== Homo sapiens E3 ubiquitin-protein ligase RNF31 (RNF31) (entries 1 to 183 of 367) ==

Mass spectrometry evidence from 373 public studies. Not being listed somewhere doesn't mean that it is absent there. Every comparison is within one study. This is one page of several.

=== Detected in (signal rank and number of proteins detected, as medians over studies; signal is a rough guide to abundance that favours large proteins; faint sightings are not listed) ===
* differentiated neurons | rank 500 of 3200 (1 study)
* RC-K8 cells | rank 1300 of 7800 (1 study)
* prostate cancer organoids | rank 1500 of 7100 (1 study)
* A549 cells (Homo sapiens with Influenza A virus) | rank 1800 of 8800 (2 studies)
* neuroepithelial stem cells | rank 1200 of 3200 (1 study)
* head and neck squamous cell carcinoma tumor | rank 2200 of 9200 (1 study)
* MelJuSo cells | rank 2000 of 6700 (1 study)
* foreskin fibroblasts | rank 2100 of 7200 (1 study)
* OCI-AML3 cells | rank 1400 of 2900 (1 study)
* bronchial epithelial cells | rank 1900 of 5500 (1 study)
* D283 Med cells | rank 2500 of 9600 (1 study)
* memory T cells | rank 1900 of 5500 (1 study)
* 1321N1 cells | rank 2700 of 11000 (1 study)
* bronchial epithelial cells (Homo sapiens with Severe acute respiratory syndrome-related coronavirus) | rank 1900 of 5400 (1 study)
* bronchoalveolar lavage fluid | rank 1800 of 4600 (1 study)
* Hs 578T cells | rank 2000 of 5500 (1 study)
* bronchial epithelial cells (Homo sapiens with Severe acute respiratory syndrome coronavirus 2) | rank 2000 of 5400 (1 study)
* skin fibroblasts | rank 2100 of 5700 (3 studies, 1900 to 5400)
* SW1463 cells | rank 2600 of 8600 (1 study)
* VL-17A cells | rank 2200 of 6100 (1 study)
* SCC13 cells | rank 1900 of 4400 (1 study)
* JJN-3 cells | rank 2700 of 8400 (1 study)
* MD55A3 cells | rank 2600 of 7700 (1 study)
* naive T cells | rank 2200 of 5400 (1 study)
* LS1034 cells | rank 2700 of 7900 (1 study)
* intestine | rank 1500 of 2600 (1 study)
* lung microvascular endothelial cells | rank 2100 of 4600 (1 study)
* sperm | rank 2300 of 5000 (3 studies, 2200 to 4500)
* liver endothelial cells | rank 3000 of 8400 (1 study)
* SK-MEL-28 cells | rank 3400 of 11000 (1 study)
* skin organoid epidermis | rank 2700 of 7100 (1 study)
* lung endothelial cells | rank 3000 of 8500 (1 study)
* NCI-H929 cells | rank 3000 of 8500 (1 study)
* iPSC-derived microglia | rank 2700 of 6700 (2 studies, 2000 to 3400)
* THP-1 macrophages (Homo sapiens with Vaccinia virus) | rank 2800 of 7200 (1 study)
* THP-1 macrophages | rank 2700 of 6300 (2 studies, 2600 to 2700)
* COR-L24 cells | rank 3100 of 8500 (1 study)
* aortic endothelial cells | rank 3100 of 8600 (1 study)
* blood outgrowth endothelial cells | rank 3100 of 8300 (1 study)
* embryoid bodies | rank 2900 of 7200 (1 study)
* brain endothelial cells | rank 3100 of 8500 (1 study)
* CD3+ T cells | rank 1900 of 3100 (1 study)
* cardiac endothelial cells | rank 3100 of 8400 (1 study)
* kidney endothelial cells | rank 3200 of 8500 (1 study)
* cholangiocytes | rank 3000 of 7500 (1 study)
* lentoid bodies | rank 3300 of 8700 (1 study)
* melanoma | rank 3000 of 7400 (2 studies, 2800 to 3300)
* patient-derived tumoroids | rank 2900 of 6600 (1 study)
* liver sinusoidal endothelial cells | rank 3000 of 6800 (1 study)
* 92-1 cells | rank 2000 of 2900 (1 study)
* blood neutrophils | rank 2300 of 4100 (5 studies, 1800 to 2600)
* breast tumor | rank 2500 of 4900 (1 study)
* kidney tubular epithelial cells | rank 3500 of 9200 (1 study)
* LS180 cells | rank 3800 of 11000 (1 study)
* platelets | rank 2100 of 3300 (2 studies)
* SW1990 cells | rank 3100 of 7000 (1 study)
* dermal microvascular endothelial cells | rank 3000 of 6700 (2 studies, 2900 to 3200)
* conventional CD4+ T cells | rank 2000 of 3000 (1 study)
* H4 cells | rank 2700 of 5100 (1 study)
* TEX cells | rank 3100 of 6800 (1 study)
* pericytes | rank 3000 of 6500 (1 study)
* SCaBER cells | rank 2800 of 5400 (1 study)
* KURAMOCHI cells | rank 2700 of 5100 (1 study)
* CD4+CCR6+ T cells | rank 2700 of 5000 (1 study)
* pericytes (Homo sapiens with Severe acute respiratory syndrome coronavirus 2) | rank 3100 of 6500 (1 study)
* HepG2 cells | rank 3300 of 7400 (14 studies, middle half 2600 to 3800)
* fibroblasts | rank 3300 of 7300 (1 study)
* midbrain organoids | rank 3100 of 6300 (1 study)
* medulloblastoma | rank 3400 of 7700 (2 studies, 3000 to 3800)
* lung tumor | rank 2700 of 4700 (1 study)
* pericytes (Homo sapiens with Human immunodeficiency virus 1 with Severe acute respiratory syndrome coronavirus 2) | rank 3100 of 6500 (1 study)
* GAMG cells | rank 3300 of 7400 (1 study)
* T2 cells | rank 2700 of 4700 (1 study)
* renal proximal tubular epithelial cells (Homo sapiens with BK polyomavirus) | rank 3400 of 7500 (1 study)
* blood platelets | rank 2400 of 3700 (2 studies, 2200 to 2600)
* OCI-Ly1 cells | rank 3500 of 7900 (1 study)
* fibroblasts (Homo sapiens with Murine respirovirus) | rank 3400 of 7300 (1 study)
* iPSC-derived macrophages | rank 3800 of 9100 (1 study)
* EA.hy926 cells | rank 3600 of 7900 (2 studies, 2900 to 4200)
* urothelial cells | rank 3500 of 7500 (1 study)
* peripheral blood mononuclear cells | rank 3100 of 6100 (4 studies, 2700 to 3600)
* renal proximal tubular epithelial cells | rank 3500 of 7500 (1 study)
* CD34+ hematopoietic stem/progenitor cells | rank 3400 of 7000 (1 study)
* monocytes | rank 2500 of 3900 (1 study)
* bone marrow mesenchymal stem cells | rank 3000 of 5500 (2 studies, 1800 to 4200)
* PC-3 cells | rank 3500 of 7500 (5 studies, 2300 to 4600)
* mature monocyte-derived dendritic cells (Homo sapiens with human herpesvirus 2) | rank 2500 of 3800 (1 study)
* monocyte-derived mature dendritic cells (Homo sapiens with Human alphaherpesvirus 1) | rank 2500 of 3900 (1 study)
* heart left ventricle | rank 3400 of 6800 (2 studies, 2900 to 3800)
* pancreatic neuroendocrine neoplasm | rank 3400 of 7000 (1 study)
* 22Rv1 cells | rank 3500 of 7300 (1 study)
* HepAD38 cells | rank 2700 of 4400 (1 study)
* pancreas | rank 3200 of 6200 (1 study)
* PSN1 cells | rank 3900 of 8900 (1 study)
* bone marrow plasma cells | rank 3200 of 5900 (1 study)
* HT-1080 cells | rank 3800 of 8500 (2 studies, 3300 to 4300)
* T cells | rank 3000 of 5300 (2 studies, 2700 to 3300)
* TIG-3 cells | rank 3400 of 6700 (1 study)
* A-498 cells | rank 3600 of 7400 (1 study)
* organotypic epidermis | rank 3400 of 6700 (1 study)
* HFFF-TERT fibroblasts (Homo sapiens with human cytomegalovirus) | rank 3200 of 5800 (1 study)
* THP-1 cells | rank 3200 of 5900 (7 studies, 2700 to 3500)
* K029A cells | rank 3400 of 6600 (1 study)
* MDA-MB-468 cells | rank 3800 of 8200 (2 studies, 3700 to 3900)
* medulloblastoma tumor | rank 3900 of 8300 (1 study)
* HT-29 cells | rank 3900 of 8300 (4 studies, 1700 to 5700)
* urothelial cells (Homo sapiens with BK polyomavirus) | rank 3700 of 7500 (1 study)
* cancer cell lines | rank 3600 of 6900 (2 studies, 2500 to 4600)
* AML cells | rank 3300 of 6000 (3 studies, 2600 to 3300)
* RKO cells | rank 3600 of 7000 (3 studies, 3300 to 3700)
* cultured adipocytes | rank 3300 of 6000 (1 study)
* brain organoids (Homo sapiens with Oropouche virus) | rank 3100 of 5200 (1 study)
* mesenchymal stem cells | rank 3600 of 6900 (2 studies, 3400 to 3800)
* iPSC-derived retinal pigment epithelium | rank 3800 of 7600 (1 study)
* BT-549 cells | rank 3700 of 7000 (3 studies, 2700 to 3800)
* BT-474 cells | rank 3400 of 5800 (4 studies, 2800 to 4900)
* colon goblet cells | rank 3600 of 6800 (1 study)
* HEK293 cells | rank 4000 of 8200 (8 studies, middle half 3800 to 4400)
* neutrophils | rank 3100 of 5000 (1 study)
* A549 cells | rank 3900 of 7800 (8 studies, middle half 3800 to 4300)
* NALM-6 cells | rank 4000 of 8100 (1 study)
* JHOC-5 cells | rank 3700 of 6900 (2 studies, 3300 to 4000)
* DLD-1 cells | rank 3900 of 7800 (4 studies, 95 to 5400)
* SK-MEL-2 cells | rank 3600 of 6600 (1 study)
* giant cell tumor of bone cells | rank 3700 of 7000 (1 study)
* U2OS cells | rank 4000 of 8000 (5 studies, 3400 to 5200)
* placenta barrier model | rank 3700 of 7000 (1 study)
* BT40 cells | rank 3000 of 4600 (1 study)
* MM.1S cells | rank 3900 of 7600 (2 studies)
* A2780 cells | rank 3800 of 7300 (3 studies, 2900 to 4800)
* prostate cancer cells | rank 4400 of 9600 (1 study)
* hepatic stellate cells | rank 3600 of 6400 (1 study)
* HCT116 cells | rank 3800 of 7200 (11 studies, middle half 3300 to 4000)
* Kasumi-1 cells | rank 2900 of 4200 (1 study)
* hepatocytes | rank 3200 of 5100 (1 study)
* aortic smooth muscle cells | rank 3300 of 5300 (1 study)
* T-ALL cells | rank 3900 of 7500 (1 study)
* MDA-MB-231 cells | rank 3700 of 6500 (12 studies, middle half 2900 to 4000)
* A375 cells | rank 4100 of 8000 (4 studies, 3000 to 4600)
* NCI-H660 cells | rank 4400 of 9500 (1 study)
* lymphoma cell lines | rank 4300 of 9100 (1 study)
* BJ-5ta cells | rank 3600 of 6400 (1 study)
* A549-hACE2 cells (Homo sapiens with Severe acute respiratory syndrome coronavirus 2) | rank 3700 of 6700 (1 study)
* SK-BR-3 cells | rank 3400 of 5700 (2 studies, 3400 to 3500)
* mammary xenograft tumor (Homo sapiens with Mus musculus) | rank 4200 of 8100 (1 study)
* ovarian tumor | rank 4000 of 7300 (3 studies, 3400 to 4100)
* Calu-3 cells (Homo sapiens with Severe acute respiratory syndrome coronavirus 2) | rank 4000 of 7500 (2 studies, 3700 to 4300)
* A549-hACE2 cells | rank 3800 of 6700 (1 study)
* cerebral organoids | rank 4100 of 7700 (2 studies, 3300 to 4800)
* WM239A cells | rank 4000 of 7200 (1 study)
* MCF7 cells | rank 4000 of 7500 (10 studies, middle half 3500 to 4300)
* dermal fibroblasts | rank 3800 of 6400 (3 studies, 3700 to 4700)
* GSC456 glioblastoma stem cells | rank 3900 of 7000 (1 study)
* TT cells | rank 4200 of 8100 (1 study)
* A549 cells (Homo sapiens with Influenza B virus) | rank 3400 of 5300 (1 study)
* colon organoids | rank 4100 of 7500 (1 study)
* kidney tubulointerstitium | rank 3900 of 6800 (1 study)
* mobilized peripheral blood CD34+ cells | rank 4300 of 8300 (1 study)
* HaCaT cells | rank 4500 of 9000 (2 studies, 3600 to 5400)
* right atrium | rank 3400 of 5200 (2 studies, 3200 to 3700)
* pleura | rank 3500 of 5500 (1 study)
* iPSC-derived neural cells | rank 4300 of 8300 (1 study)
* osteoblasts | rank 4000 of 7100 (1 study)
* cortical organoids | rank 3300 of 4800 (1 study)
* prefrontal cortex | rank 4400 of 8500 (1 study)
* MCF7 and T47D cells | rank 4100 of 7400 (1 study)
* mesangial cells | rank 3900 of 6800 (1 study)
* SH-SY5Y cells | rank 4400 of 8400 (7 studies, 3100 to 5300)
* LNCaP cells | rank 4500 of 8800 (1 study)
* pancreatic islets | rank 4000 of 6900 (1 study)
* lung | rank 4500 of 8800 (1 study)
* endothelial colony forming cells | rank 4400 of 8300 (1 study)
* U-87 MG cells | rank 4100 of 7400 (1 study)
* exocrine pancreas | rank 3900 of 6700 (1 study)
* intestinal epithelial cell monolayers | rank 3600 of 5500 (1 study)
* umbilical vein endothelial cells | rank 3800 of 6200 (2 studies)
* induced neurons | rank 4300 of 7800 (2 studies, 3100 to 5400)
* valve interstitial cells | rank 4200 of 7600 (1 study)
* skin | rank 3500 of 5200 (1 study)
* MV4-11 cells | rank 4100 of 7400 (3 studies, 3900 to 4700)
* HFFF-TERT fibroblasts (Homo sapiens with Human betaherpesvirus 5) | rank 4300 of 7800 (1 study)
* vertebra | rank 3700 of 5700 (1 study)
* pancreatic tumor | rank 4200 of 7600 (1 study)